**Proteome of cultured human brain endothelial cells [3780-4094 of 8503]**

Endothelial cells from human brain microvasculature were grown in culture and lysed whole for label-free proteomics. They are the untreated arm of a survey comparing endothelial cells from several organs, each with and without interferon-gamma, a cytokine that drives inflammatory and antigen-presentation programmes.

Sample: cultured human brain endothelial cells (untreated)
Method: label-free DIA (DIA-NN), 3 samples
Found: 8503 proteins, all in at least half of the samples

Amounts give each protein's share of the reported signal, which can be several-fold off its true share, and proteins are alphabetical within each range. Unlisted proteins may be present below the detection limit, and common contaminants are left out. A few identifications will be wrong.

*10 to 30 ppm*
AAGAB
AARS2
ABHD16A
ABRAXAS2
ABT1
ACAP2
ACBD6
ACOT1
ACSS2
ACY1
AGA
AKAP8
ALG1
AMDHD2
ANAPC7
ANGPT2
ANKZF1
ANO6
APOL3
ARB2A
ARHGAP31
ARHGAP35
ARHGEF15
ARL2BP
ARMC1
ARMC6
ARMC8
ATP2B1
B4GALT7
BCKDHA
BCL7C
BCS1L
BNIP2
BOD1
BORCS5
C1D
CALCOCO2
CAPN15
CBLL1
CDC16
CDC23
CDK4
CDKN1A
CELF2
CEMIP2
CHPF2
CIAO2A
CLPB
CMTM3
CNOT11
COA7
COBLL1
COG6
COMMD4
COMMD6
COQ9
CREB1
CRELD1
CSNK1E
CTDP1
CYFIP2
DCBLD2
DCHS1
DCUN1D1
DDHD2
DDX52
DENND4C
DHODH
DIP2A
DIP2B
DKK3
DLGAP4
DNASE1L1
DNTTIP2
DPCD
DPF2
DUS3L
EFNA1
EHD3
EIF1AD
ELOVL5
EXOSC5
F13A1
FADS1
FAM171A2
FAM32A
FAR1
FLYWCH2
FMC1
FOXK2
FOXO1
FPGS
FUCA2
GALK2
GASK1B
GBA2
GCA
GCC1
GCLC
GEMIN4
GET1
GGA1
GGA3
GIT2
GLIPR2
GLMN
GMFG
GNAI1
GOLGA1
GOLM2
GOLPH3
GON7
GOPC
GPAA1
GPR107
GPR143
GSK3A
GSTM2
GTF2B
GTF2E1
GTF3C4
GTPBP10
HACL1
HEATR3
HSD17B11
HSPBP1
IDUA
INPPL1
INTS11
INTS3
INTS4
IPO11
ITFG1
ITM2B
ITSN2
KCTD5
KIAA1143
KIDINS220
KIF1C
KIN
LACTB
LCLAT1
LIG3
LIMK2
LSM14B
LTN1
MAD1L1
MAP2
MAP2K6
MARK2
MBD3
MDN1
MFF
MIPEP
MLLT11
MORC3
MPP1
MRGBP
MRI1
MRPL2
MRPS26
MSH3
MSTO1
MTARC2
MVD
MYZAP
N4BP3
NAA35
NARF
NAV1
NBDY
NCK2
NDST1
NENF
NF2
NFRKB
NFYC
NIPBL
NMRAL1
NRF1
NRM
NT5C2
NT5DC1
OPA3
OSTM1
PARP12
PCM1
PDP1
PGPEP1
PHAF1
PHC2
PHYKPL
PI4KA
PIGK
PIK3R4
PIP4K2A
PLA2G4A
PLXNB2
POGZ
POLA1
PPIP5K2
PPP1R12C
PPP1R13B
PPP2R5C
PPP3CC
PPP6R2
PREB
PRNP
PRRC2A
PRXL2B
PTPRF
PTRH1
PUS1
RAB12
RAD17
RAMAC
RANBP9
RASA3
RBM34
RFC3
RGL2
RHOJ
RING1
RIPK1
RIPK2
RIT1
RNF14
RNF149
RNF214
RPP38
RPP40
RPRD2
RTL8C/RTL8A
SCAF8
SCARB1
SDF2
SDHD
SELENOO
SELENOS
SHKBP1
SHROOM2
SIDT2
SLC11A2
SLC35A4
SLC49A4
SMG1
SMG8
SMG9
SMYD5
SNX29
SPATS2L
SSH1
ST6GALNAC3
STAT5B
STK10
STK11IP
STK25
STK38
STK39
SUN1
SURF6
TATDN1
TBC1D10B
TBC1D5
TBCEL
TFDP1
TGFB1I1
TGFBI
THOC3
TMCC3
TMEM192
TMEM35A
TMEM70
TNIK
TOR1AIP2
TOR1B
TOX4
TRIM26
TRIM3
TRIM4
TRIM47
TRMT5
TSC2
TSC22D3
TTC21B
TTC28
TUBGCP4
TUBGCP6
TUSC2
TWSG1
UBA5
UBASH3B
UCK2
UQCR10
UVRAG
VCPIP1
VIPAS39
VPS33B
VPS39
VPS45
VPS53
WDR26
WDR3
WDR37
WDR4
XRCC4
YJU2
YY1
YY2/YY1
ZDHHC5
ZFAND1
ZFYVE1
ZFYVE19
ZNF346
ZNF622